**Homo sapiens Ribonuclease H2 subunit C (RNASEH2C) [Q8TDP1] (entries 1 to 216 of 432)**

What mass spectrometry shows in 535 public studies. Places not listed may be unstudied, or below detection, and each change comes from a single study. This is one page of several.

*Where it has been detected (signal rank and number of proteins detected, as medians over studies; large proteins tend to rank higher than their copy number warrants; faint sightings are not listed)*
- lung microvascular endothelial cells; no. 120 of 4600 (1 study)
- anterior lens capsule; no. 460 of 5500 (1 study)
- mobilized peripheral blood CD34+ cells; no. 610 of 8300 (1 study)
- leukemic stem/progenitor cells; no. 680 of 7800 (1 study)
- HEK293 Flp-In cells; no. 830 of 8400 (1 study)
- Flp-In 293 cells; no. 970 of 7700 (1 study)
- JeKo-1 cells; no. 880 of 5500 (1 study)
- medial ganglionic eminence; no. 330 of 760 (1 study)
- Jurkat cells; no. 1000 of 6300 (16 studies, middle half 660 to 1800)
- HMy2.C1R cells; no. 1100 of 7700 (1 study)
- SUP-T1 cells; no. 740 of 2700 (2 studies, 500 to 970)
- HPB-ALL cells; no. 820 of 3200 (1 study)
- SW1463 cells; no. 1400 of 8600 (1 study)
- melanoma cells; no. 1300 of 7400 (1 study)
- lateral ganglionic eminence; no. 430 of 770 (1 study)
- HL-60 cells; no. 1100 of 4600 (6 studies, 540 to 2100)
- vertebra; no. 1200 of 5700 (1 study)
- LOUCY cells; no. 1000 of 3600 (1 study)
- OPM-2 cells; no. 1500 of 8100 (1 study)
- AMO-1 cells; no. 1300 of 5300 (1 study)
- ALL-SIL cells; no. 1000 of 3300 (1 study)
- VL-17A cells; no. 1400 of 6100 (1 study)
- pelvis bone marrow; no. 1300 of 5500 (1 study)
- MV4-11 cells; no. 1400 of 6300 (6 studies, 710 to 2600)
- bone marrow; no. 1100 of 3800 (2 studies, 920 to 1300)
- KARPAS-45 cells; no. 1100 of 3400 (1 study)
- LP-1 cells; no. 1700 of 8100 (1 study)
- HEK293A cells; no. 1300 of 4400 (1 study)
- ML-2 cells; no. 1500 of 5800 (1 study)
- PEER cells; no. 1200 of 3400 (1 study)
- QBI-293 cells; no. 1700 of 7000 (1 study)
- P12-ICHIKAWA cells; no. 1200 of 3300 (1 study)
- OCI-AML2 cells; no. 1500 of 5200 (2 studies, 1200 to 1800)
- jejunal enteroids; no. 1700 of 6700 (1 study)
- hESC-derived organoids; no. 1700 of 7200 (1 study)
- THP-1 cells; no. 1500 of 5000 (16 studies, middle half 1100 to 1800)
- Ramos cells; no. 1600 of 5500 (4 studies, 1100 to 2500)
- SK-N-BE(2) cells; no. 1800 of 7600 (1 study)
- T cells; no. 1200 of 3000 (3 studies, 970 to 1900)
- stem cell-derived islets; no. 1500 of 4700 (1 study)
- CCRF-CEM cells; no. 1300 of 3600 (1 study)
- B-ALL cells; no. 920 of 1800 (1 study)
- RPE-1 cells; no. 1500 of 4600 (1 study)
- OCI-AML5 cells; no. 1700 of 5900 (1 study)
- bone marrow leukemic blasts; no. 1000 of 2200 (1 study)
- lymphoma cell lines; no. 2200 of 9100 (1 study)
- THP-1 macrophages; no. 1600 of 4900 (5 studies, 970 to 3500)
- MOLT-4 cells; no. 1700 of 5600 (2 studies, 1400 to 2100)
- PLB-985 cells; no. 1800 of 5900 (1 study)
- MEG-01 cells; no. 2100 of 7400 (1 study)
- jejunal mucosa; no. 1900 of 6400 (1 study)
- skull; no. 1700 of 5100 (1 study)
- prostate cancer cells; no. 2400 of 9600 (1 study)
- SW480 cells; no. 2200 of 7900 (5 studies, 1000 to 3100)
- CD34+ bone marrow cells; no. 1600 of 4100 (1 study)
- thymus; no. 1300 of 3100 (1 study)
- MM.1S cells; no. 1800 of 5600 (8 studies, middle half 1700 to 2300)
- vertebra bone marrow; no. 1800 of 5400 (1 study)
- monocytes; no. 1500 of 3900 (1 study)
- KG-1a cells; no. 1900 of 6000 (1 study)
- iPSC-derived macrophages; no. 2400 of 9100 (1 study)
- umbilical vein endothelial cells; no. 2000 of 6500 (1 study)
- pelvis; no. 1900 of 5400 (1 study)
- IMR-90 cells; no. 2200 of 7500 (1 study)
- skull bone marrow; no. 1700 of 4300 (1 study)
- peripheral blood leukemia cells; no. 1900 of 5600 (3 studies, 1700 to 2300)
- MOLM-13 cells; no. 1800 of 4800 (4 studies, 1100 to 2700)
- LX-2 cells; no. 2200 of 7300 (2 studies)
- MOLT-16 cells; no. 1500 of 3400 (1 study)
- SQ20B cells; no. 1500 of 3200 (1 study)
- peripheral blood AML blasts; no. 1900 of 5500 (1 study)
- BEAS-2B cells; no. 1900 of 5200 (2 studies, 1300 to 2500)
- H1299 cells; no. 2300 of 7300 (3 studies, 340 to 2600)
- HEK293T cells; no. 2100 of 5800 (35 studies, middle half 1500 to 2600)
- SK-OV-3 cells; no. 1100 of 1700 (3 studies, 490 to 2500)
- regulatory T cells; no. 1500 of 3100 (1 study)
- CD34+ hematopoietic stem/progenitor cells; no. 2300 of 7000 (1 study)
- LS1034 cells; no. 2500 of 7900 (1 study)
- HSB-2 cells; no. 1600 of 3300 (1 study)
- AML blasts; no. 2100 of 5800 (2 studies, 2100 to 2200)
- colorectal tumor; no. 2500 of 8000 (2 studies, 1200 to 3900)
- MKL-1 cells (Homo sapiens with Merkel cell polyomavirus); no. 1800 of 3900 (1 study)
- IMR-32 cells; no. 1600 of 3200 (1 study)
- NIH:OVCAR-3 cells; no. 2000 of 4900 (1 study)
- OCI-Ly1 cells; no. 2600 of 7900 (1 study)
- medulloblastoma; no. 2500 of 7700 (2 studies, 2400 to 2600)
- Merkel cell carcinoma xenograft tumor (Homo sapiens with Mus musculus); no. 3000 of 11000 (1 study)
- HEK293 cells; no. 2300 of 6400 (39 studies, middle half 1800 to 3000)
- medulloblastoma tumor; no. 2700 of 8300 (1 study)
- lung adenocarcinoma cells; no. 2500 of 7100 (2 studies, 1700 to 3300)
- colon organoids; no. 2600 of 7500 (1 study)
- T-REx-293 cells; no. 2500 of 7100 (2 studies, 2000 to 3000)
- A2780 cells; no. 2300 of 6100 (4 studies, 1200 to 2500)
- NB4 cells; no. 2100 of 4900 (2 studies, 1900 to 2300)
- OCI-AML3 cells; no. 2000 of 4300 (3 studies, 1600 to 2500)
- C1R cells; no. 1400 of 2200 (1 study)
- EGI-1 cells; no. 2300 of 5800 (1 study)
- conventional CD4+ T cells; no. 1600 of 3000 (1 study)
- EOL-1 cells; no. 2300 of 5900 (1 study)
- activated CD4+ T cells; no. 1800 of 3400 (1 study)
- Kasumi-1 cells; no. 2200 of 5200 (2 studies, 2100 to 2300)
- PSN1 cells; no. 2900 of 8900 (1 study)
- Mono-Mac-6 cells; no. 2400 of 6000 (1 study)
- SIG-M5 cells; no. 2300 of 5800 (1 study)
- induced regulatory T cells; no. 1800 of 3500 (1 study)
- ES-2 cells; no. 2100 of 4800 (1 study)
- LNCaP cells; no. 2500 of 6600 (3 studies, 2200 to 2900)
- K562 cells; no. 2500 of 6600 (16 studies, middle half 2400 to 3400)
- Huh7 xenograft tumor (Homo sapiens with Mus musculus); no. 2100 of 4400 (1 study)
- THP-1 cells (Homo sapiens with Semliki Forest virus); no. 2200 of 4900 (1 study)
- HMEC-1 cells; no. 1800 of 3300 (1 study)
- CD3+ T cells; no. 1800 of 3100 (1 study)
- RS4;11 cells; no. 2400 of 5800 (1 study)
- SH-SY5Y cells; no. 2700 of 7300 (10 studies, middle half 2400 to 3100)
- Burkitt lymphoma tumor; no. 2200 of 4900 (1 study)
- COR-L24 cells; no. 3000 of 8500 (1 study)
- PL-21 cells; no. 2500 of 5700 (1 study)
- RPMI-8226 cells; no. 2600 of 6200 (2 studies)
- NCI-H660 cells; no. 3200 of 9500 (1 study)
- HD-MB03 cells; no. 2200 of 4300 (2 studies, 2000 to 2300)
- neutrophils; no. 2100 of 4100 (2 studies, 2000 to 2300)
- SNU-423 cells; no. 2700 of 6600 (1 study)
- colorectal adenoma; no. 2400 of 5200 (2 studies, 1200 to 3600)
- 143B cells; no. 2200 of 4500 (1 study)
- ME-1 cells; no. 2500 of 5800 (1 study)
- MelJuSo cells; no. 2700 of 6700 (1 study)
- low-density neutrophils; no. 1900 of 3200 (1 study)
- SaOS-2 cells; no. 2500 of 5400 (2 studies, 1700 to 3200)
- hTERT RPE-1 cells; no. 3000 of 7800 (2 studies, 1200 to 4800)
- KG-1 cells; no. 2600 of 6000 (1 study)
- pancreatic islets; no. 2800 of 6900 (1 study)
- HMC3 cells; no. 3100 of 8200 (1 study)
- BT-474 cells; no. 3100 of 8000 (2 studies, 2900 to 3200)
- colon; no. 2300 of 4600 (2 studies, 1400 to 3300)
- exocrine pancreas; no. 2800 of 6700 (1 study)
- PeTa cells; no. 2100 of 3700 (1 study)
- iPSC-derived neurons; no. 2900 of 6900 (3 studies, 2700 to 4300)
- LM3 cells; no. 2500 of 5300 (1 study)
- Caco-2 cells; no. 2600 of 5700 (4 studies, 2300 to 4300)
- peripheral blood mononuclear cells; no. 2700 of 6100 (4 studies, 1800 to 3700)
- NCH82 cells; no. 1800 of 2600 (1 study)
- CD4+CCR6+ T cells; no. 2500 of 5000 (1 study)
- induced pluripotent stem cells; no. 3100 of 7900 (11 studies, middle half 2500 to 4300)
- patient-derived tumoroids; no. 2900 of 6600 (1 study)
- DLD-1 cells; no. 2200 of 3800 (7 studies, 1700 to 3800)
- MUTZ-3 cells; no. 2300 of 4200 (1 study)
- H9 embryonic stem cells; no. 2400 of 4600 (1 study)
- U2OS cells; no. 2900 of 6600 (11 studies, middle half 2600 to 3300)
- C-28/I2 cells; no. 2200 of 3800 (1 study)
- breast tumor; no. 2400 of 4700 (2 studies, 1900 to 2900)
- H460 cells; no. 2500 of 4800 (2 studies, 1800 to 3200)
- Panc-1 cells; no. 2900 of 6600 (5 studies, 2400 to 4100)
- U937 cells; no. 2600 of 5400 (6 studies, 940 to 4300)
- LNCaP AI cells; no. 2900 of 6700 (1 study)
- Caco-2 cells (Homo sapiens with Severe acute respiratory syndrome coronavirus 2); no. 2500 of 4900 (3 studies, 2300 to 4200)
- CaOV3 cells; no. 2600 of 5000 (1 study)
- THP-1 cells (Homo sapiens with Mycobacterium marinum); no. 2000 of 3100 (1 study)
- pancreatic cancer cell lines; no. 2100 of 3500 (1 study)
- SW620 cells; no. 2900 of 6500 (3 studies, 2100 to 3000)
- 22Rv1 cells; no. 2800 of 6000 (5 studies, 1300 to 3600)
- A375 cells; no. 2800 of 5900 (10 studies, middle half 2700 to 3500)
- MO3.13 cells; no. 2000 of 3200 (1 study)
- A549 cells; no. 3100 of 7300 (16 studies, middle half 3000 to 4300)
- EBC-1 cells; no. 2600 of 5000 (2 studies, 1500 to 3600)
- A549-ACE2 cells (Homo sapiens with Severe acute respiratory syndrome coronavirus 2); no. 2700 of 5400 (2 studies, 2600 to 2800)
- UM-UC-3 cells; no. 2600 of 5200 (1 study)
- Ewing sarcoma xenograft tumors (Homo sapiens with Mus musculus); no. 2700 of 5600 (1 study)
- brain endothelial cells; no. 3400 of 8500 (1 study)
- OVSAHO cells; no. 2600 of 5000 (1 study)
- RC-K8 cells; no. 3300 of 7800 (1 study)
- iPSC-derived cardiomyocytes; no. 3000 of 6500 (3 studies, 650 to 4900)
- UT-7 cells; no. 2800 of 5900 (1 study)
- SKM-1 cells; no. 2900 of 6000 (1 study)
- frontal lobe; no. 2000 of 2900 (1 study)
- colon cancer cells; no. 2900 of 6100 (1 study)
- blood neutrophils; no. 2400 of 4100 (5 studies, 990 to 2900)
- KURAMOCHI cells; no. 2700 of 5100 (1 study)
- A549-ACE2 cells (Homo sapiens with Severe acute respiratory syndrome-related coronavirus); no. 2900 of 5700 (1 study)
- HPAC cells; no. 3000 of 6100 (1 study)
- memory T cells; no. 2800 of 5500 (1 study)
- NCI-H929 cells; no. 3500 of 8500 (1 study)
- MM6 cells; no. 2900 of 5900 (1 study)
- breast; no. 3300 of 7300 (1 study)
- NBL-S cells; no. 2400 of 3900 (1 study)
- MCF-7 cells; no. 3000 of 6100 (10 studies, middle half 2700 to 3900)
- HaCaT cells; no. 3700 of 9000 (2 studies, 3100 to 4200)
- SCaBER cells; no. 2800 of 5400 (1 study)
- CD4+ T cells; no. 3400 of 7700 (2 studies, 1800 to 5000)
- ChiPS4 cells; no. 2400 of 3900 (1 study)
- CD8+ CAR-T cells; no. 3100 of 6400 (1 study)
- fibroblasts; no. 3100 of 6200 (2 studies, 1400 to 4800)
- rectal cancer; no. 2500 of 4000 (1 study)
- A549-ACE2 cells; no. 2900 of 5400 (2 studies)
- A549 cells (Homo sapiens with Influenza B virus); no. 2900 of 5300 (1 study)
- cancer cell lines; no. 3200 of 6600 (1 study)
- U1 cells (Homo sapiens with Human immunodeficiency virus 1); no. 3200 of 6400 (1 study)
- AML cells; no. 3000 of 5800 (4 studies, 780 to 3400)
- HT-29 cells; no. 3800 of 9100 (3 studies, 3400 to 4100)
- NALM-6 cells; no. 3600 of 8100 (1 study)
- 1321N1 cells; no. 4200 of 11000 (1 study)
- HepG2 cells; no. 3600 of 8000 (10 studies, middle half 2200 to 4000)
- MIA PaCa-2 cells; no. 3300 of 6800 (5 studies, 2800 to 4300)
- OVCAR-8 cells; no. 3200 of 6300 (2 studies, 2200 to 4200)
- kidney organoids; no. 2400 of 3500 (1 study)
- LS174T cells; no. 3100 of 6000 (1 study)
- HEL cells; no. 3000 of 5500 (1 study)
- glioblastoma cells; no. 3300 of 6800 (4 studies, 2300 to 5000)
- HEL92.1.7 cells; no. 3100 of 5800 (1 study)
- JHOC-5 cells; no. 3400 of 6900 (2 studies, 2400 to 4300)
- HAP1 cells; no. 3400 of 7100 (7 studies, 1300 to 3800)
- JJN-3 cells; no. 3700 of 8400 (1 study)
- cultured breast cell line; no. 3400 of 6900 (1 study)
- WaGa cells (Homo sapiens with Merkel cell polyomavirus); no. 2700 of 4200 (1 study)
- peripheral blood leukocytes; no. 2600 of 4100 (1 study)
- acute myeloid leukemia cells; no. 2700 of 4300 (1 study)
- AGS cells; no. 3000 of 5300 (3 studies, 2800 to 3500)